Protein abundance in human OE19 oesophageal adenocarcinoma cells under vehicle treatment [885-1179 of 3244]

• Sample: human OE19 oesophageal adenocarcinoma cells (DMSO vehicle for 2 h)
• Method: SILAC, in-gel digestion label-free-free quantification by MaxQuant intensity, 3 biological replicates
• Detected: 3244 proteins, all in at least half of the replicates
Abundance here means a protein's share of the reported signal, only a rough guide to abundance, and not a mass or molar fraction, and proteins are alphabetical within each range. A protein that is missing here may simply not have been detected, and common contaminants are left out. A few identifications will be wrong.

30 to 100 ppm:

| gene | protein |
| --- | --- |
| AARS2 | Alanine--tRNA ligase, mitochondrial |
| ACBD3 | Golgi resident protein GCP60 |
| ACLY | ATP-citrate synthase |
| ACO1 | Cytoplasmic aconitate hydratase |
| ACP1 | Low molecular weight phosphotyrosine protein phosphatase |
| ACSL1 | Long-chain-fatty-acid--CoA ligase 1 |
| ACTL6A | Actin-like protein 6A |
| ACTR1A | Alpha-centractin |
| ADSL | Adenylosuccinate lyase |
| AIP | AH receptor-interacting protein |
| AKR7A2 | Aflatoxin B1 aldehyde reductase member 2 |
| ALDH7A1 | Alpha-aminoadipic semialdehyde dehydrogenase |
| ANP32E | Acidic leucine-rich nuclear phosphoprotein 32 family member E |
| AP1G1 | AP-1 complex subunit gamma-1 |
| AP2M1 | AP-2 complex subunit mu |
| ARF5 | ADP-ribosylation factor 5 |
| ARF6 | ADP-ribosylation factor 6 |
| ARFIP1 | Arfaptin-1 |
| ARGLU1 | Arginine and glutamate-rich protein 1 |
| ARMCX3 | Armadillo repeat-containing X-linked protein 3 |
| ARPC5 | Actin-related protein 2/3 complex subunit 5 |
| ARPC5L | Actin-related protein 2/3 complex subunit 5-like protein |
| ATG3 | Ubiquitin-like-conjugating enzyme ATG3 |
| ATP6V0D1 | V-type proton ATPase subunit d 1 |
| ATP6V1C1 | V-type proton ATPase subunit C 1 |
| ATP6V1E1 | V-type proton ATPase subunit E 1 |
| BAIAP2 | BAR/IMD domain-containing adapter protein 2 |
| BANF1 | Barrier-to-autointegration factor |
| BID | BH3-interacting domain death agonist |
| BIN1 | Myc box-dependent-interacting protein 1 |
| BROX | BRO1 domain-containing protein BROX |
| BTF3L4 | Transcription factor BTF3 homolog 4 |
| BZW1 | eIF5-mimic protein 2 |
| CA13 | Carbonic anhydrase 13 |
| CAB39 | Calcium-binding protein 39 |
| CASP8 | Caspase-8 |
| CCDC47 | PAT complex subunit CCDC47 |
| CDH1 | Cadherin-1 |
| CDV3 | Protein CDV3 homolog |
| CERS2 | Ceramide synthase 2 |
| CHCHD3 | MICOS complex subunit MIC19 |
| CHORDC1 | Cysteine and histidine-rich domain-containing protein 1 |
| CKAP4 | Cytoskeleton-associated protein 4 |
| CKB | Creatine kinase B-type |
| CLPTM1 | Putative lipid scramblase CLPTM1 |
| CLYBL | Citramalyl-CoA lyase, mitochondrial |
| CNDP2 | Cytosolic non-specific dipeptidase |
| CNN2 | Calponin-2 |
| COASY | Bifunctional coenzyme A synthase |
| COL3A1 | Collagen alpha-1(III) chain |
| COPS2 | COP9 signalosome complex subunit 2 |
| CORO1C | Coronin-1C |
| COX4I1 | Cytochrome c oxidase subunit 4 isoform 1, mitochondrial |
| CPSF6 | Cleavage and polyadenylation specificity factor subunit 6 |
| CPT2 | Carnitine O-palmitoyltransferase 2, mitochondrial |
| CRKL | Crk-like protein |
| CSNK1A1 | Casein kinase I isoform alpha |
| DARS2 | Aspartate--tRNA ligase, mitochondrial |
| DBI | Acyl-CoA-binding protein |
| DCTN2 | Dynactin subunit 2 |
| DCTN4 | Dynactin subunit 4 |
| DERL1 | Derlin-1 |
| DHCR7 | 7-dehydrocholesterol reductase |
| DNAJB11 | DnaJ homolog subfamily B member 11 |
| DNAJC9 | DnaJ homolog subfamily C member 9 |
| DNPEP | Aspartyl aminopeptidase |
| DUT | Deoxyuridine 5'-triphosphate nucleotidohydrolase, mitochondrial |
| DYNC1I2 | Cytoplasmic dynein 1 intermediate chain 2 |
| EDF1 | Endothelial differentiation-related factor 1 |
| EFTUD2 | 116 kDa U5 small nuclear ribonucleoprotein component |
| EHD1 | EH domain-containing protein 1 |
| EIF1/EIF1B | Eukaryotic translation initiation factor 1 |
| EIF3C/EIF3CL | Eukaryotic translation initiation factor 3 subunit C |
| EIF3K | Eukaryotic translation initiation factor 3 subunit K |
| EIF3M | Eukaryotic translation initiation factor 3 subunit M |
| EIF4A2 | Eukaryotic initiation factor 4A-II |
| EIF4E | Eukaryotic translation initiation factor 4E |
| EIF4G2 | Eukaryotic translation initiation factor 4 gamma 2 |
| ELOC | Elongin-C |
| EMD | Emerin |
| ERBB2 | Receptor tyrosine-protein kinase erbB-2 |
| ESD | S-formylglutathione hydrolase |
| ESYT2 | Extended synaptotagmin-2 |
| EWSR1 | RNA-binding protein EWS |
| F11R | Junctional adhesion molecule A |
| FEN1 | Flap endonuclease 1 |
| FERMT1 | Fermitin family homolog 1 |
| FKBP3 | Peptidyl-prolyl cis-trans isomerase FKBP3 |
| FLNA | Filamin-A |
| FUBP3 | Far upstream element-binding protein 3 |
| GALE | UDP-glucose 4-epimerase |
| GALNT3 | Polypeptide N-acetylgalactosaminyltransferase 3 |
| GATD3 | Glutamine amidotransferase-like class 1 domain-containing protein 3, mitochondrial |
| GDI1 | Rab GDP dissociation inhibitor alpha |
| GET3 | ATPase GET3 |
| GGT1/GGT2P/GGT3P | Glutathione hydrolase 1 proenzyme |
| GNAQ | Guanine nucleotide-binding protein G(q) subunit alpha |
| GNPDA1 | Glucosamine-6-phosphate deaminase 1 |
| GNPNAT1 | Glucosamine 6-phosphate N-acetyltransferase |
| GRSF1 | G-rich sequence factor 1 |
| GSPT1/GSPT2 | Eukaryotic peptide chain release factor GTP-binding subunit ERF3A |
| H1-5 | Histone H1.5 |
| H4C1 | Histone H4 |
| HDAC2 | Histone deacetylase 2 |
| HDHD3 | Haloacid dehalogenase-like hydrolase domain-containing protein 3 |
| HEBP1 | Heme-binding protein 1 |
| HEXB | Beta-hexosaminidase subunit beta |
| HIBADH | 3-hydroxyisobutyrate dehydrogenase, mitochondrial |
| HINT1 | Adenosine 5'-monophosphoramidase HINT1 |
| HLA-A | HLA class I histocompatibility antigen, A alpha chain |
| HM13 | Signal peptide peptidase |
| HMBS | Porphobilinogen deaminase |
| HMGB3 | High mobility group protein B3 |
| HMOX2 | Heme oxygenase 2 |
| HNRNPUL1 | Heterogeneous nuclear ribonucleoprotein U-like protein 1 |
| HTATIP2 | Protein HTATIP2 |
| HUWE1 | E3 ubiquitin-protein ligase HUWE1 |
| HYOU1 | Hypoxia up-regulated protein 1 |
| IFT27 | Intraflagellar transport protein 27 homolog |
| IMPA2 | Inositol monophosphatase 2 |
| IPO7 | Importin-7 |
| ITGB4 | Integrin beta-4 |
| KIF5B | Kinesin-1 heavy chain |
| KLC4 | Kinesin light chain 4 |
| KPNA2 | Importin subunit alpha-1 |
| KPNA3 | Importin subunit alpha-4 |
| LACTB2 | Endoribonuclease LACTB2 |
| LBR | Delta(14)-sterol reductase LBR |
| LCN2 | Neutrophil gelatinase-associated lipocalin |
| LMAN1 | Protein ERGIC-53 |
| LMAN2 | Vesicular integral-membrane protein VIP36 |
| LONP1 | Lon protease homolog, mitochondrial |
| LRPAP1 | Alpha-2-macroglobulin receptor-associated protein |
| LRRC47 | Leucine-rich repeat-containing protein 47 |
| LYPLA2 | Acyl-protein thioesterase 2 |
| MACF1 | Microtubule-actin cross-linking factor 1, isoforms 1/2/3/4/5 |
| MAL2 | Protein MAL2 |
| MAP2K2 | Dual specificity mitogen-activated protein kinase kinase 2 |
| MAPRE3 | Microtubule-associated protein RP/EB family member 3 |
| MAT2B | Methionine adenosyltransferase 2 subunit beta |
| MBOAT7 | Membrane-bound acylglycerophosphatidylinositol O-acyltransferase MBOAT7 |
| MCM2 | DNA replication licensing factor MCM2 |
| MDN1 | Midasin |
| MGST2 | Microsomal glutathione S-transferase 2 |
| MRPL15 | Large ribosomal subunit protein uL15m |
| MRPL37 | Large ribosomal subunit protein mL37 |
| MRPL38 | Large ribosomal subunit protein mL38 |
| MRPL39 | Large ribosomal subunit protein mL39 |
| MRPS22 | Small ribosomal subunit protein mS22 |
| MRPS30 | Large ribosomal subunit protein mL65 |
| MYADM | Myeloid-associated differentiation marker |
| MYDGF | Myeloid-derived growth factor |
| MYG1 | MYG1 exonuclease |
| MYO1C | Unconventional myosin-Ic |
| NAA10 | N-alpha-acetyltransferase 10 |
| NAE1 | NEDD8-activating enzyme E1 regulatory subunit |
| NAXE | NAD(P)H-hydrate epimerase |
| NCAPD2 | Condensin complex subunit 1 |
| NCBP1 | Nuclear cap-binding protein subunit 1 |
| NDUFS2 | NADH dehydrogenase [ubiquinone] iron-sulfur protein 2, mitochondrial |
| NDUFS3 | NADH dehydrogenase [ubiquinone] iron-sulfur protein 3, mitochondrial |
| NIT2 | Omega-amidase NIT2 |
| NSDHL | Sterol-4-alpha-carboxylate 3-dehydrogenase, decarboxylating |
| NSUN2 | RNA cytosine C(5)-methyltransferase NSUN2 |
| NT5DC1 | 5'-nucleotidase domain-containing protein 1 |
| NTPCR | Cancer-related nucleoside-triphosphatase |
| NUCB2 | Nucleobindin-2 |
| NUP54 | Nucleoporin p54 |
| OCIAD2 | OCIA domain-containing protein 2 |
| OSBP | Oxysterol-binding protein 1 |
| OSTF1 | Osteoclast-stimulating factor 1 |
| OXSR1 | Serine/threonine-protein kinase OSR1 |
| PABPC4 | Polyadenylate-binding protein 4 |
| PABPN1/BCL2L2 | Polyadenylate-binding protein 2 |
| PAFAH1B3 | Platelet-activating factor acetylhydrolase IB subunit alpha1 |
| PAK2 | Serine/threonine-protein kinase PAK 2 |
| PARVA | Alpha-parvin |
| PCBD1 | Pterin-4-alpha-carbinolamine dehydratase |
| PCMT1 | Protein-L-isoaspartate(D-aspartate) O-methyltransferase |
| PCYT2 | Ethanolamine-phosphate cytidylyltransferase |
| PDAP1 | 28 kDa heat- and acid-stable phosphoprotein |
| PDCD10 | Programmed cell death protein 10 |
| PDHA1 | Pyruvate dehydrogenase E1 component subunit alpha, somatic form, mitochondrial |
| PDXDC1 | Pyridoxal-dependent decarboxylase domain-containing protein 1 |
| PEX11B | Peroxisomal membrane protein 11B |
| PGAM5 | Serine/threonine-protein phosphatase PGAM5, mitochondrial |
| PGM2 | Phosphopentomutase |
| PGRMC2 | Membrane-associated progesterone receptor component 2 |
| PICALM | Phosphatidylinositol-binding clathrin assembly protein |
| PMPCA | Mitochondrial-processing peptidase subunit alpha |
| PMVK | Phosphomevalonate kinase |
| PNPT1 | Polyribonucleotide nucleotidyltransferase 1, mitochondrial |
| PPM1G | Protein phosphatase 1G |
| PPME1 | Protein phosphatase methylesterase 1 |
| PPP3CA | Protein phosphatase 3 catalytic subunit alpha |
| PPP5C | Serine/threonine-protein phosphatase 5 |
| PPT1 | Palmitoyl-protein thioesterase 1 |
| PREP | Prolyl endopeptidase |
| PRKAR1A | cAMP-dependent protein kinase type I-alpha regulatory subunit |
| PRKAR2A | cAMP-dependent protein kinase type II-alpha regulatory subunit |
| PRMT3 | Protein arginine N-methyltransferase 3 |
| PRPF19 | Pre-mRNA-processing factor 19 |
| PSMD1 | 26S proteasome non-ATPase regulatory subunit 1 |
| PSPC1 | Paraspeckle component 1 |
| PSPH | Phosphoserine phosphatase |
| PTPN11 | Tyrosine-protein phosphatase non-receptor type 11 |
| RAB12 | Ras-related protein Rab-12 |
| RAB13 | Ras-related protein Rab-13 |
| RAB4A | Ras-related protein Rab-4A |
| RALB | Ras-related protein Ral-B |
| RBM39 | RNA-binding protein 39 |
| RCC1 | Regulator of chromosome condensation |
| RCC2 | Protein RCC2 |
| RDH10 | Retinol dehydrogenase 10 |
| REEP5 | Receptor expression-enhancing protein 5 |
| RHEB | GTP-binding protein Rheb |
| RO60 | RNA-binding protein RO60 |
| RPA1 | Replication protein A 70 kDa DNA-binding subunit |
| RPL18A | Large ribosomal subunit protein eL20 |
| RPL36 | Large ribosomal subunit protein eL36 |
| RPS21 | Small ribosomal subunit protein eS21 |
| RPS23 | Small ribosomal subunit protein uS12 |
| RPS27 | Small ribosomal subunit protein eS27 |
| RRBP1 | Ribosome-binding protein 1 |
| RRM2 | Ribonucleoside-diphosphate reductase subunit M2 |
| RSU1 | Ras suppressor protein 1 |
| RTRAF | RNA transcription, translation and transport factor protein |
| S100A14 | Protein S100-A14 |
| SAMM50 | Sorting and assembly machinery component 50 homolog |
| SARNP | SAP domain-containing ribonucleoprotein |
| SARS1 | Serine--tRNA ligase, cytoplasmic |
| SARS2 | Serine--tRNA ligase, mitochondrial |
| SCAMP3 | Secretory carrier-associated membrane protein 3 |
| SCFD1 | Sec1 family domain-containing protein 1 |
| SDCBP2 | Syntenin-2 |
| SEC11A | Signal peptidase complex catalytic subunit SEC11A |
| SEC62 | Translocation protein SEC62 |
| SELENBP1 | Methanethiol oxidase |
| SEPTIN11 | Septin-11 |
| SF3A1 | Splicing factor 3A subunit 1 |
| SF3A3 | Splicing factor 3A subunit 3 |
| SGPL1 | Sphingosine-1-phosphate lyase 1 |
| SHMT1 | Serine hydroxymethyltransferase, cytosolic |
| SKP1 | S-phase kinase-associated protein 1 |
| SLC25A10 | Mitochondrial dicarboxylate carrier |
| SLC25A22 | Mitochondrial glutamate carrier 1 |
| SLC25A25 | Mitochondrial adenyl nucleotide antiporter SLC25A25 |
| SLC27A4 | Long-chain fatty acid transport protein 4 |
| SLC35B2 | Adenosine 3'-phospho 5'-phosphosulfate transporter 1 |
| SLIRP | SRA stem-loop-interacting RNA-binding protein, mitochondrial |
| SNX1 | Sorting nexin-1 |
| SNX3 | Sorting nexin-3 |
| SNX5 | Sorting nexin-5 |
| SNX6 | Sorting nexin-6 |
| SPCS3 | Signal peptidase complex subunit 3 |
| SPINT2 | Kunitz-type protease inhibitor 2 |
| SRC | Proto-oncogene tyrosine-protein kinase Src |
| STAT1 | Signal transducer and activator of transcription 1-alpha/beta |
| STRAP | Serine-threonine kinase receptor-associated protein |
| STT3B | Dolichyl-diphosphooligosaccharide--protein glycosyltransferase subunit STT3B |
| STXBP2 | Syntaxin-binding protein 2 |
| SULT2B1 | Sulfotransferase 2B1 |
| SUMF2 | Inactive C-alpha-formylglycine-generating enzyme 2 |
| TESC | Calcineurin B homologous protein 3 |
| TFAP2D | Transcription factor AP-2-delta |
| TFB2M | Dimethyladenosine transferase 2, mitochondrial |
| THEM6 | Protein THEM6 |
| TMED9 | Transmembrane emp24 domain-containing protein 9 |
| TMEM33 | Transmembrane protein 33 |
| TMEM43 | Transmembrane protein 43 |
| TMSB10 | Thymosin beta-10 |
| TNPO1 | Transportin-1 |
| TOMM40 | Mitochondrial import receptor subunit TOM40 homolog |
| TOR1AIP1 | Torsin-1A-interacting protein 1 |
| TPPP3 | Tubulin polymerization-promoting protein family member 3 |
| TRA2B | Transformer-2 protein homolog beta |
| TSG101 | Tumor susceptibility gene 101 protein |
| TSPO | Translocator protein |
| TUBB3 | Tubulin beta-3 chain |
| TWF2 | Twinfilin-2 |
| U2AF1 | Splicing factor U2AF 35 kDa subunit |
| U2AF2 | Splicing factor U2AF 65 kDa subunit |
| UBE2K | Ubiquitin-conjugating enzyme E2 K |
| UCHL5 | Ubiquitin carboxyl-terminal hydrolase isozyme L5 |
| UCK2 | Uridine-cytidine kinase 2 |
| USP14 | Ubiquitin carboxyl-terminal hydrolase 14 |
| VAMP3/VAMP2 | Vesicle-associated membrane protein 3 |
| VAPB | Vesicle-associated membrane protein-associated protein B/C |
| VBP1 | Prefoldin subunit 3 |
| VPS29 | Vacuolar protein sorting-associated protein 29 |
| VTA1 | Vacuolar protein sorting-associated protein VTA1 homolog |
| XPNPEP1 | Xaa-Pro aminopeptidase 1 |
| YKT6 | Synaptobrevin homolog YKT6 |
| ZMPSTE24 | CAAX prenyl protease 1 homolog |
| ZNF185 | Zinc finger protein 185 |